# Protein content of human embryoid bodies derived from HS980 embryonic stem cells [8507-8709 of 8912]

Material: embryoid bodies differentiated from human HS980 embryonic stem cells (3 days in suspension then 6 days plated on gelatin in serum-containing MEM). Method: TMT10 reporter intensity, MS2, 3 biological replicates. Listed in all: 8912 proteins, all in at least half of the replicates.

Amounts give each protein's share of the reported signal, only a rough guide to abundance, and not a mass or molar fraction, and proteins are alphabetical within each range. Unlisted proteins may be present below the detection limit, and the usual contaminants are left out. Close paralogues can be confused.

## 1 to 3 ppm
ABCA1 [O95477]
ABCC3 [O15438]
ABI3BP [Q7Z7G0]
ACP6 [Q9NPH0]
ADAMTS4 [O75173]
AGPAT2 [O15120]
AMER2 [Q8N7J2]
AMPH [P49418]
ANKRD39 [Q53RE8]
APBA2 [Q99767]
APBB1IP [Q7Z5R6]
ARHGEF19 [Q8IW93]
ARMC5 [Q96C12]
ATP2A1 [O14983]
BARGIN [Q6ZT62]
BDP1 [A6H8Y1]
BTBD17 [A6NE02]
C1orf226 [A1L170]
CADPS2 [Q86UW7]
CAMK1G [Q96NX5]
CBFA2T2 [O43439]
CBY1 [Q9Y3M2]
CC2D2A [Q9P2K1]
CCDC61 [Q9Y6R9]
CDH4 [P55283]
CEP162 [Q5TB80]
CERS1 [Q5XG75]
CHCHD7 [Q9BUK0]
CNTROB [Q8N137]
COL8A1 [P27658]
COLGALT2 [Q8IYK4]
CPAMD8 [Q8IZJ3]
CRADD [P78560]
CREB3L4 [Q8TEY5]
CRTC1 [Q6UUV9]
DAB1 [O75553]
DALRD3 [Q5D0E6]
DDX43 [Q9NXZ2]
DIRAS1 [O95057]
DIXDC1 [Q155Q3]
DPF1 [Q92782]
DTNB [O60941]
DTX3 [Q8N9I9]
DUS4L [O95620]
DUSP1 [P28562]
DUSP14 [O95147]
EIF2B4 [Q9UI10]
ENTPD7 [Q9NQZ7]
EPHA7 [Q15375]
ETS1 [P14921]
FAAH [O00519]
FAM110B [Q8TC76]
FAM171A2 [A8MVW0]
FDX2 [Q6P4F2]
FGFR4 [P22455]
FRAT2 [O75474]
FRS2 [Q8WU20]
FZR1 [Q9UM11]
GAS2L1 [Q99501]
GGNBP2 [Q9H3C7]
GSTA4 [O15217]
HAPLN3 [Q96S86]
HASPIN [Q8TF76]
ID4 [P47928]
IFT46 [Q9NQC8]
IGFBP6 [P24592]
IGLON5 [A6NGN9]
INS/INS-IGF2 [P01308]
ITPR1 [Q14643]
ITPRIPL2 [Q3MIP1]
IVL [P07476]
JMJD7 [P0C870]
KATNIP [O60303]
KLF3 [P57682]
KLHDC3 [Q9BQ90]
KLHL12 [Q53G59]
KMT2E [Q8IZD2]
KMT5C [Q86Y97]
LIN52 [Q52LA3]
LIX1L [Q8IVB5]
LRIG1 [Q96JA1]
LRRC49 [Q8IUZ0]
MAD2L1BP [Q15013]
MAN2C1 [Q9NTJ4]
MARK4 [Q96L34]
MAU2 [Q9Y6X3]
MBLAC1 [A4D2B0]
MBTPS1 [Q14703]
MCM10 [Q7L590]
MIB2 [Q96AX9]
MKNK2 [Q9HBH9]
MON1A [Q86VX9]
MPHOSPH9 [Q99550]
MPV17L2 [Q567V2]
MTBP [Q96DY7]
MTERF1 [Q99551]
MVB12B [Q9H7P6]
NAP1L5 [Q96NT1]
NDUFAF5 [Q5TEU4]
NFE2L1 [Q14494]
NFKBIE [O00221]
NOL3 [O60936]
NOMO1 [Q15155]
NRIP1 [P48552]
NUDT19 [A8MXV4]
OSBPL6 [Q9BZF3]
OSCP1 [Q8WVF1]
OTX2 [P32243]
PABPC4L [P0CB38]
PAK3 [O75914]
PANX1 [Q96RD7]
PCGF1 [Q9BSM1]
PCGF2 [P35227]
PCP4L1 [A6NKN8]
PCYOX1L [Q8NBM8]
PDE7A [Q13946]
PELI2 [Q9HAT8]
PEX12 [O00623]
PEX7 [O00628]
PGAP4 [Q9BRR3]
PHLPP2 [Q6ZVD8]
PHTF2 [Q8N3S3]
PIGN [K7ELE1]
PKNOX1 [P55347]
PKNOX2 [Q96KN3]
PLAAT3 [P53816]
PMEL [P40967]
POTEI [P0CG38]
PPM1D [O15297]
PPP1R12B [O60237]
PPT2 [Q9UMR5]
PROSER3 [A0A2R8Y8D9]
PTCD2 [Q8WV60]
PTPN21 [Q16825]
PTPRD [P23468]
RELL1 [Q8IUW5]
RMDN2 [Q96LZ7]
RNASE4 [P34096]
RNF135 [Q8IUD6]
SAMD11 [Q96NU1]
SCNN1A [P37088]
SEMA4A [Q9H3S1]
SEMA6D [Q8NFY4]
SGCE [A0A2R8Y7Q5]
SH3GL2 [Q99962]
SHISA2 [Q6UWI4]
SHROOM1 [Q2M3G4]
SLC1A4 [P43007]
SLC22A17 [Q8WUG5]
SLC25A17 [O43808]
SLC27A2 [O14975]
SLC35F6 [Q8N357]
SLC37A4 [O43826]
SLC49A4 [Q96SL1]
SPON1 [Q9HCB6]
SPRY2 [O43597]
SREBF1 [P36956]
STOML1 [Q9UBI4]
STRADB [Q9C0K7]
SULT1A1 [P50225]
SVIP [Q8NHG7]
SYT2 [Q8N9I0]
TATDN2 [Q93075]
TBC1D16 [Q8TBP0]
TBC1D31 [Q96DN5]
TBC1D9 [Q6ZT07]
TBKBP1 [A7MCY6]
TET3 [O43151]
THEM4 [Q5T1C6]
TICRR [Q7Z2Z1]
TIGD2 [Q4W5G0]
TM2D3 [Q9BRN9]
TNFRSF10A [O00220]
TNFRSF19 [Q9NS68]
TPGS2 [Q68CL5]
TPST2 [O60704]
TRAF3IP2 [O43734]
TRIM37 [O94972]
TRIM41 [Q8WV44]
TRMT12 [Q53H54]
TRNP1 [Q6NT89]
UBE2E2 [Q96LR5]
UBOX5 [O94941]
ULK3 [Q6PHR2]
UNC5B [Q8IZJ1]
URM1 [Q9BTM9]
WNT5B [Q9H1J7]
WTIP [A6NIX2]
ZBTB24 [O43167]
ZC3H10 [Q96K80]
ZEB1 [P37275]
ZMAT4 [Q9H898]
ZNF205 [O95201]
ZNF324 [O75467]
ZNF407 [Q9C0G0]
ZNF414 [Q96IQ9]
ZNF48 [Q96MX3]
ZNF513 [Q8N8E2]
ZNF521 [Q96K83]
ZNF708 [P17019]
ZNF775 [Q96BV0]
ZNF783 [Q6ZMS7]
ZZZ3 [Q8IYH5]